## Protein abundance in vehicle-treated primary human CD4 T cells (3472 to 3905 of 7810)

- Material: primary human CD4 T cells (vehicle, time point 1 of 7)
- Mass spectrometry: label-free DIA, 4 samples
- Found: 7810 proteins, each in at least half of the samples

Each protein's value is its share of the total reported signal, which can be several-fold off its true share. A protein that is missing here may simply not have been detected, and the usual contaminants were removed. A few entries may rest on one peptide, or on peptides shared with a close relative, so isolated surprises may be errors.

C1orf174: 25 ppm; RPRD1A: 25 ppm; SLC25A4: 25 ppm; ARID2: 25 ppm; RBBP6: 25 ppm; RANBP6: 25 ppm; ANAPC7: 25 ppm; USP11: 25 ppm; MED4: 25 ppm; ANKLE2: 25 ppm; GSK3A: 25 ppm; FAM91A1: 25 ppm; LEMD3: 25 ppm; CYP20A1: 25 ppm; CMTM6: 25 ppm; AHCYL1: 25 ppm; CUSTOS: 25 ppm; NUSAP1: 25 ppm; GTF2H2/GTF2H2C: 25 ppm; PTP4A2: 25 ppm; NENF: 25 ppm; ERGIC1: 25 ppm; MAN1A1: 25 ppm; ENPP4: 25 ppm; APBB1: 25 ppm; C8orf33: 25 ppm; RPE: 25 ppm; NPTN: 25 ppm; BAG1: 25 ppm.
BPTF: 25 ppm; PIK3IP1: 25 ppm; TOX4: 25 ppm; RPL37: 25 ppm; ZC3HAV1L: 25 ppm; THEM6: 25 ppm; ERLIN2: 24 ppm; RAB27B: 24 ppm; CCL3: 24 ppm; TUT7: 24 ppm; RABGEF1: 24 ppm; NFKBIB: 24 ppm; STOM: 24 ppm; TRAPPC9: 24 ppm; DCAF13: 24 ppm; MRPL18: 24 ppm; NSUN5: 24 ppm; RNF31: 24 ppm; FYN: 24 ppm; GTF3C2: 24 ppm; COA3: 24 ppm; HIGD2A: 24 ppm; GBA1: 24 ppm; STX16: 24 ppm; SSBP4: 24 ppm; KIF13B: 24 ppm; FAM114A2: 24 ppm; ABCC1: 24 ppm; COMMD5: 24 ppm.
STX5: 24 ppm; RETREG3: 24 ppm; TRMT61A: 24 ppm; ORC3: 24 ppm; RHOH: 24 ppm; KCTD12: 24 ppm; DPAGT1: 24 ppm; UBE2R2: 24 ppm; LGALS8: 24 ppm; GNL2: 24 ppm; KRIT1: 24 ppm; CENPU: 24 ppm; MLH1: 24 ppm; EEIG1: 24 ppm; TRMT2A: 24 ppm; PCYOX1L: 24 ppm; MAEA: 24 ppm; PRKCB: 24 ppm; PLRG1: 24 ppm; IVD: 24 ppm; MGST3: 24 ppm; UBE2A: 24 ppm; PSME4: 24 ppm; HPSE: 24 ppm; SPOUT1: 24 ppm; IRAK4: 24 ppm; LMF2: 24 ppm; CD300A: 24 ppm; DAXX: 24 ppm.
CRYZL1: 24 ppm; TNPO2: 24 ppm; IKZF3: 24 ppm; ERBIN: 24 ppm; RASA1: 24 ppm; WDR81: 24 ppm; GSDMA: 24 ppm; SNX20: 24 ppm; PIK3R4: 24 ppm; TRMT1: 24 ppm; LPP: 24 ppm; MRPL3: 24 ppm; POLA2: 24 ppm; TANK: 24 ppm; CNPY4: 24 ppm; SCAF8: 24 ppm; CGAS: 24 ppm; PECAM1: 24 ppm; ARHGEF7: 24 ppm; EGLN1: 23 ppm; TUBB4A: 23 ppm; C12orf57: 23 ppm; AUH: 23 ppm; STRIP1: 23 ppm; TLE5: 23 ppm; CKS1B: 23 ppm; GTF2E1: 23 ppm; RAPGEF6: 23 ppm; PIGN: 23 ppm.
CXXC1: 23 ppm; HSPA13: 23 ppm; QPCTL: 23 ppm; MTMR1: 23 ppm; ATG4C: 23 ppm; FMR1: 23 ppm; RCL1: 23 ppm; PNPT1: 23 ppm; TASOR: 23 ppm; HACD3: 23 ppm; AKAP17A: 23 ppm; ERCC5: 23 ppm; DMAP1: 23 ppm; EP300: 23 ppm; VEZF1: 23 ppm; GPAA1: 23 ppm; ZNG1B: 23 ppm; NQO2: 23 ppm; PDP1: 23 ppm; GOLT1B: 23 ppm; SPNS1: 23 ppm; ANKRD28: 23 ppm; MED1: 23 ppm; EHMT1: 23 ppm; F8A1: 23 ppm; B3GAT3: 23 ppm; RABEP1: 23 ppm; PIK3CG: 23 ppm; BORCS6: 23 ppm.
MED28: 23 ppm; MPHOSPH10: 23 ppm; ARIH1: 23 ppm; COMMD6: 23 ppm; TM9SF1: 23 ppm; MAFK: 23 ppm; SCPEP1: 23 ppm; FBXO4: 23 ppm; IL4I1: 23 ppm; RIC8B: 23 ppm; NR2C2: 23 ppm; FBXL8: 23 ppm; HDDC2: 23 ppm; PITPNA: 23 ppm; RNF114: 23 ppm; NDUFAF7: 23 ppm; DNAJC3: 23 ppm; AMDHD2: 23 ppm; UBFD1: 23 ppm; TNFRSF1B: 23 ppm; TMED1: 23 ppm; ELOVL1: 23 ppm; TRABD: 23 ppm; GCFC2: 23 ppm; VPS35L: 23 ppm; NDUFC2: 23 ppm; YEATS2: 23 ppm; NSL1: 23 ppm; SLC35A4: 23 ppm.
PSMD10: 23 ppm; FAM120B: 23 ppm; C19orf12: 23 ppm; SURF1: 23 ppm; SNX12: 23 ppm; PUM1: 23 ppm; LANCL1: 23 ppm; MYD88: 23 ppm; RPS19BP1: 23 ppm; TPRKB: 23 ppm; SLC33A1: 23 ppm; SMARCD1: 22 ppm; PCYOX1: 22 ppm; HIF1AN: 22 ppm; RBL2: 22 ppm; URI1: 22 ppm; HYCC1: 22 ppm; MAD1L1: 22 ppm; EXOC5: 22 ppm; ZFP36L2: 22 ppm; UQCRH: 22 ppm; DPYSL4: 22 ppm; GOLGB1: 22 ppm; TBXAS1: 22 ppm; UAP1L1: 22 ppm; VPS25: 22 ppm; NUDT2: 22 ppm; PPP6R2: 22 ppm; VAMP2: 22 ppm.
WDR55: 22 ppm; PHF14: 22 ppm; HSF1: 22 ppm; APOBEC3B: 22 ppm; PGM2L1: 22 ppm; DHODH: 22 ppm; BLM: 22 ppm; WDR46: 22 ppm; PIK3CB: 22 ppm; MAK16: 22 ppm; CD58: 22 ppm; ERGIC3: 22 ppm; LACTB: 22 ppm; SCAMP4: 22 ppm; ZNF384: 22 ppm; GET4: 22 ppm; MSRB2: 22 ppm; ABITRAM: 22 ppm; ZC3HC1: 22 ppm; EIF2B3: 22 ppm; GNPNAT1: 22 ppm; SETX: 22 ppm; SLC27A4: 22 ppm; CMTM7: 22 ppm; CLN5: 22 ppm; SEC11C: 22 ppm; MTMR14: 22 ppm; ABHD16A: 22 ppm; PNPO: 22 ppm.
STRN4: 22 ppm; EZH2: 22 ppm; SLC35A3: 22 ppm; ZNF524: 22 ppm; LUZP1: 22 ppm; TMED8: 22 ppm; MRPS25: 22 ppm; MRPL14: 22 ppm; TBL1X: 22 ppm; FAM136A: 22 ppm; MRPS30: 22 ppm; TRAPPC6B: 22 ppm; DYNLT1: 22 ppm; PCIF1: 22 ppm; FECH: 22 ppm; NUDT4: 22 ppm; MRPL48: 22 ppm; NMD3: 22 ppm; NCEH1: 22 ppm; ENDOD1: 22 ppm; MORC2: 22 ppm; MACROD1: 22 ppm; TBC1D23: 22 ppm; FIBP: 22 ppm; TAOK3: 22 ppm; RNF149: 22 ppm; MEF2D: 22 ppm; TNFRSF18: 22 ppm; NUDT16: 22 ppm.
PCBD1: 22 ppm; ASCC1: 22 ppm; RMND5A: 22 ppm; GALNS: 22 ppm; LUC7L: 22 ppm; PCLAF: 22 ppm; SLC4A1AP: 22 ppm; VMP1: 22 ppm; IGFLR1: 22 ppm; C8orf82: 22 ppm; STAU2: 22 ppm; EP400: 21 ppm; CHCHD1: 21 ppm; WAC: 21 ppm; TSR2: 21 ppm; EPN1: 21 ppm; C19orf25: 21 ppm; TRIM38: 21 ppm; ANAPC5: 21 ppm; SP3: 21 ppm; TAF4: 21 ppm; TUBGCP4: 21 ppm; MRPL44: 21 ppm; NDUFB5: 21 ppm; TACO1: 21 ppm; CLDND1: 21 ppm; RNF214: 21 ppm; MRPS16: 21 ppm; DNAH5: 21 ppm.
MED13: 21 ppm; SUGP2: 21 ppm; EXOC6: 21 ppm; COIL: 21 ppm; GMDS: 21 ppm; TONSL: 21 ppm; CHD2: 21 ppm; MRPS31: 21 ppm; UTP20: 21 ppm; TRIM14: 21 ppm; MAN1C1: 21 ppm; EEF1AKMT2: 21 ppm; CDK13: 21 ppm; IRF2BPL: 21 ppm; LIN7C: 21 ppm; ACSL1: 21 ppm; CENPB: 21 ppm; TNFAIP8L2: 21 ppm; SIRT5: 21 ppm; MEAF6: 21 ppm; ZNF830: 21 ppm; SLX9: 21 ppm; DNAJC17: 21 ppm; SBDS: 21 ppm; PTPN18: 21 ppm; PRCC: 21 ppm; CCDC51: 21 ppm; INTS9: 21 ppm; RING1: 21 ppm.
MRPL4: 21 ppm; FNTB: 21 ppm; PSMB6: 21 ppm; PRX: 21 ppm; TIGAR: 21 ppm; SMC5: 21 ppm; ARFGEF2: 21 ppm; PEX19: 21 ppm; ABHD4: 21 ppm; GAMT: 21 ppm; SLC30A7: 21 ppm; GLCCI1: 21 ppm; FGFR1OP2: 21 ppm; CERS4: 21 ppm; DENND10P1: 21 ppm; UBE4B: 21 ppm; PLD3: 21 ppm; C19orf47: 21 ppm; LAG3: 21 ppm; MEPCE: 21 ppm; SCFD2: 21 ppm; CCDC93: 21 ppm; PSPH: 21 ppm; SLC4A3: 21 ppm; PTER: 21 ppm; ABHD12: 21 ppm; DLGAP5: 21 ppm; ELP4: 21 ppm; VPS52: 21 ppm.
UBE2H: 21 ppm; BRCC3: 21 ppm; TMSB15A/TMSB15B: 21 ppm; ATRX: 21 ppm; RBCK1: 21 ppm; TMEM123: 21 ppm; DSCC1: 21 ppm; PLSCR1: 21 ppm; GRAP: 21 ppm; HSD17B7: 21 ppm; ALG1: 21 ppm; RIOK1: 21 ppm; ORC2: 21 ppm; UBP1: 21 ppm; SETD7: 21 ppm; ORC1: 21 ppm; CC2D1B: 20 ppm; NFRKB: 20 ppm; DERL2: 20 ppm; INIP: 20 ppm; TOE1: 20 ppm; ASPSCR1: 20 ppm; NME3: 20 ppm; DTNBP1: 20 ppm; STAP1: 20 ppm; DPM3: 20 ppm; GM2A: 20 ppm; SEC14L1: 20 ppm; CSNK2A2: 20 ppm.
ARRB1: 20 ppm; PCCB: 20 ppm; SMARCAD1: 20 ppm; PCID2: 20 ppm; TRPT1: 20 ppm; TSPO: 20 ppm; RNF181: 20 ppm; NKRF: 20 ppm; CWF19L1: 20 ppm; OTULINL: 20 ppm; SAMD1: 20 ppm; ANKRD13D: 20 ppm; PTRHD1: 20 ppm; ARRDC1: 20 ppm; BAZ1A: 20 ppm; SHC1: 20 ppm; PIGT: 20 ppm; SIRT2: 20 ppm; FN3KRP: 20 ppm; BIRC5: 20 ppm; RBM33: 20 ppm; ELP2: 20 ppm; RAF1: 20 ppm; STRN3: 20 ppm; SFSWAP: 20 ppm; PIP4K2B: 20 ppm; ARL2: 20 ppm; ATP6V0D1: 20 ppm; SYF2: 20 ppm.
COG8: 20 ppm; PCBD2: 20 ppm; NUDCD3: 20 ppm; AAMP: 20 ppm; ORC4: 20 ppm; KPNA4: 20 ppm; MAP2K6: 20 ppm; ERCC2: 20 ppm; BDH2: 20 ppm; COG5: 20 ppm; MED17: 20 ppm; PTPN2: 20 ppm; MIOS: 20 ppm; CUL5: 20 ppm; PDIA5: 20 ppm; HDAC6: 20 ppm; TRAPPC11: 20 ppm; SEC22A: 20 ppm; TRMT1L: 20 ppm; TSSC4: 20 ppm; CDKN2AIPNL: 20 ppm; TBC1D22A: 20 ppm; SP2: 20 ppm; UBR1: 20 ppm; PARP12: 20 ppm; ISCA1: 20 ppm; TYK2: 20 ppm; MTR: 20 ppm.